# CTA2 – Cta2p, Candida albicans

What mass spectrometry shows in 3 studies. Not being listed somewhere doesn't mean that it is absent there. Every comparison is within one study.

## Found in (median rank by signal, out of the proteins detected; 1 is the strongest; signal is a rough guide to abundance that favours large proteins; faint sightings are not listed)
cultured cells	no. 1700 of 4100 (2 studies, 1700 to 1800)
bone marrow-derived macrophages (Mus musculus with Candida albicans)	no. 2700 of 9300 (1 study)

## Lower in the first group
Candida albicans cells | 60 min copper stress vs before copper, wild type | 1.7x (n=2)